Title: CELE_F39C12.1 (GATOR2 complex protein MIO zinc-ribbon like domain-containing protein), Caenorhabditis elegans

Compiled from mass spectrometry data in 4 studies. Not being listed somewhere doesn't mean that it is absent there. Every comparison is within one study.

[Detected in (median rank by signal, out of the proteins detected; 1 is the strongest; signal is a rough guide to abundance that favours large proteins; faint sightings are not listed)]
whole animal [no. 3200 of 6000 (1 study)]
young adult [no. 3000 of 5400 (1 study)]

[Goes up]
adult day 12 vs adult day 2, both control RNAi, in whole adult Caenorhabditis elegans worms fed E. coli HT115: 2.8-fold (n=5)

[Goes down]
tif-1A RNAi vs control RNAi at adult day 12, in whole adult Caenorhabditis elegans worms fed E. coli HT115: 1.5-fold (n=5)
cisplatin (300 ug/ml, 6 h) vs untreated, in 1-day-old adult Caenorhabditis elegans wild-type worms: 1.8-fold (n=4)

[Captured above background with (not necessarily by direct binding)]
DAF-16::TurboID pull-down vs control line pull-down, wild-type background, in streptavidin pull-downs of biotinylated proteins from whole Caenorhabditis elegans animals: quantified only in DAF-16 wild type (n=3)